## Saccharomyces cerevisiae Protein BNI1 (BNI1) [P41832]

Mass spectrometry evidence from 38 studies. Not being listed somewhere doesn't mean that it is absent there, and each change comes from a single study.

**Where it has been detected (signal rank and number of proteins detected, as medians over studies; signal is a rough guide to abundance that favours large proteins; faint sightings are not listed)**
• cultured cells	rank 1400 of 3800 (24 studies, middle half 1100 to 1800)
• meiotic cells	rank 1500 of 2600 (1 study)
• colonies	rank 1500 of 2500 (1 study)

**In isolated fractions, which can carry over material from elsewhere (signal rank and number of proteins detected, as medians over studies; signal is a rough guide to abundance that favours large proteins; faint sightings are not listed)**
• cultured cells, ER membranes, Rtn1 immunoisolation	rank 220 of 1600 (1 study)
• cultured cells, crude membranes	rank 330 of 3500 (1 study)
• cultured cells, carbonate-washed membranes	rank 330 of 2900 (1 study)
• cultured cells, ER membranes, Elo3 immunoisolation	rank 290 of 2100 (1 study)
• cultured cells, chromatin	rank 530 of 4600 (1 study)
• cultured cells, nucleus	rank 840 of 3400 (1 study)

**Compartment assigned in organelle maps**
• nucleus (UniProt gives cell membrane and cell projection)	yeast cells
• actin-associated	yeast cells
• actin cytoskeleton	yeast cells

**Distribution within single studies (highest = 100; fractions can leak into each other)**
• fractions of cultured cells: ER membranes, Rtn1 immunoisolation 100, carbonate-washed membranes 39, crude membranes 38, whole 23

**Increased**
• wild-type Saccharomyces cerevisiae cells grown in SCD medium; tunicamycin (4 h) vs untreated: 1.7× (n=4)
• wild-type Saccharomyces cerevisiae cells grown in SCD medium; tunicamycin (4 h) vs untreated, in rpn4 deletion cells: 1.8× (n=4)
• Saccharomyces cerevisiae cells; 42 °C for 60 min vs 25 °C, wild type: 2× (n=3)
• whole-cell homogenate of Saccharomyces cerevisiae (strain SSY122) cells grown in SCD medium; 8 mM DTT (2 h) vs untreated: 3.2× (n=3)

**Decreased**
• soluble fraction of Saccharomyces cerevisiae cultures; 42 °C for 30 min then recovery at 25 °C vs 25 °C: 7.6× (n=3)
• Saccharomyces cerevisiae chemostat cultures at dilution rate 0.2 per hour; nitrogen limitation (C/N 50) vs carbon limitation: 1.8× (n=2)
• Saccharomyces cerevisiae chemostat cultures at dilution rate 0.2 per hour; nitrogen limitation (C/N 115) vs carbon limitation: 2× (n=2)
• Saccharomyces cerevisiae cells; Hsf1 depletion with Msn2/Msn4 deletion vs wild type, at 42 °C for 60 min: 4.5× (n=3)
• Saccharomyces cerevisiae W303-derived yeast cells; atg13 pho81 double deletion vs wild type, both under nitrogen starvation: 1.6× (n=3)
• clarified lysate of Saccharomyces cerevisiae BY4742 cells from log-phase culture; desiccated and rehydrated soluble fraction vs total lysate: 1.6× (n=3)

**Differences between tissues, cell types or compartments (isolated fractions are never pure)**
• Saccharomyces cerevisiae cells expressing Elo3 bait grown in SCD complete medium; Elo3-isolated ER membranes vs whole cell lysate: 2.3× higher (n=3)
• Saccharomyces cerevisiae cells expressing Rtn1 bait grown in SCD complete medium; Rtn1-isolated ER membranes vs whole cell lysate: 2.5× higher (n=3)

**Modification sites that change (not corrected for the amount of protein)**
• S1140 phosphorylation (P41832): Saccharomyces cerevisiae cells grown in synthetic dextrose complete medium; rapamycin for 1 h vs untreated, in npr1 deletion cells: 2.1× lower (n=3)
• S1170 phosphorylation (P41832): Saccharomyces cerevisiae cells grown in SD medium; 8 days of starvation vs exponential growth, both untreated: 2.9× lower (n=3)
• S1170 phosphorylation (P41832): Saccharomyces cerevisiae BY4741 cells; starvation vs exponential growth: 2.1× lower (n=2)
• S17 phosphorylation (P41832): Saccharomyces cerevisiae cells grown in SD medium; 8 days of starvation vs exponential growth, both untreated: quantified only in day 8 untreated (n=3)
• S1783 phosphorylation (P41832): Saccharomyces cerevisiae BY4741 cells; starvation vs exponential growth: quantified only in Exponential (n=2)
• S1820 phosphorylation (P41832): Saccharomyces cerevisiae wild-type cells grown in synthetic dextrose complete medium; nitrogen starvation vs exponential growth, wild type: 1.6× lower (n=6)
• S1889 phosphorylation (P41832): Saccharomyces cerevisiae BY4741 cells; starvation vs exponential growth: quantified only in Exponential (n=2)
• S1894 phosphorylation (P41832): Saccharomyces cerevisiae wild-type cells grown in synthetic dextrose complete medium; nitrogen starvation vs exponential growth, wild type: 1.8× lower (n=6)
• S1940 phosphorylation (P41832): Saccharomyces cerevisiae wild-type cells grown in synthetic dextrose complete medium; nitrogen starvation vs exponential growth, wild type: 1.5× lower (n=6)
• S1951 phosphorylation (P41832): Saccharomyces cerevisiae wild-type cells grown in synthetic dextrose complete medium; nitrogen starvation vs exponential growth, wild type: 1.8× lower (n=6)
• S261 phosphorylation (P41832): Saccharomyces cerevisiae BY4741 cells; starvation vs exponential growth: quantified only in Exponential (n=2)
• S305 phosphorylation (P41832): Saccharomyces cerevisiae wild-type cells grown in synthetic dextrose complete medium; nitrogen starvation vs exponential growth, wild type: 2.8× lower (n=6)
• S311 phosphorylation (P41832): Saccharomyces cerevisiae cells grown in SD medium; 8 days of starvation vs exponential growth, both untreated: 2.5× lower (n=3)
• S311 phosphorylation (P41832): Saccharomyces cerevisiae cells grown in SD medium; heat shock vs exponential growth, both untreated: 4.5× lower (n=3)
• S311 phosphorylation (P41832): Saccharomyces cerevisiae BY4741 cells; starvation vs exponential growth: 1.9× lower (n=2)
• S325 phosphorylation (P41832): Saccharomyces cerevisiae BY4741 cells; starvation vs exponential growth: 3.3× higher (n=2)
• S534 phosphorylation (P41832): Saccharomyces cerevisiae cells grown in synthetic dextrose complete medium; rapamycin for 1 h vs untreated, in npr1 deletion cells: 1.5× lower (n=3)
• S740 and/or S742 phosphorylation (P41832): Saccharomyces cerevisiae cells grown in synthetic dextrose complete medium; rapamycin for 1 h vs untreated, in npr1 deletion cells: 3.1× higher (n=3)
• S75 phosphorylation (P41832): Saccharomyces cerevisiae wild-type cells grown in synthetic dextrose complete medium; nitrogen starvation vs exponential growth, wild type: 1.7× lower (n=6)
• S826 phosphorylation (P41832): Saccharomyces cerevisiae wild-type cells grown in synthetic dextrose complete medium; nitrogen starvation vs exponential growth, wild type: 2.6× lower (n=6)
• T1138 phosphorylation (P41832): Saccharomyces cerevisiae cells grown in synthetic dextrose complete medium; rapamycin for 1 h vs untreated, in npr1 deletion cells: 2× lower (n=3)
• T1138 phosphorylation (P41832): Saccharomyces cerevisiae wild-type cells grown in synthetic dextrose complete medium; nitrogen starvation vs exponential growth, wild type: 1.9× lower (n=6)
• T1302 phosphorylation (P41832): Saccharomyces cerevisiae wild-type cells grown in synthetic dextrose complete medium; nitrogen starvation vs exponential growth, wild type: 1.5× higher (n=6)
• T1918 phosphorylation (P41832): Saccharomyces cerevisiae cells grown in synthetic dextrose complete medium; rim15 deletion vs wild type, both treated with rapamycin for 1 h: 2.9× lower (n=3)
• T1918 phosphorylation (P41832): Saccharomyces cerevisiae cells grown in SD medium; 8 days of starvation vs exponential growth, both untreated: 4.7× higher (n=3)
• T1918 phosphorylation (P41832): Saccharomyces cerevisiae wild-type cells grown in synthetic dextrose complete medium; nitrogen starvation vs exponential growth, wild type: 2.3× lower (n=6)
• T1918 phosphorylation (P41832): Saccharomyces cerevisiae BY4741 cells; starvation vs exponential growth: 3.5× lower (n=2)
• T328 phosphorylation (P41832): Saccharomyces cerevisiae BY4741 cells; starvation vs exponential growth: 2.5× higher (n=2)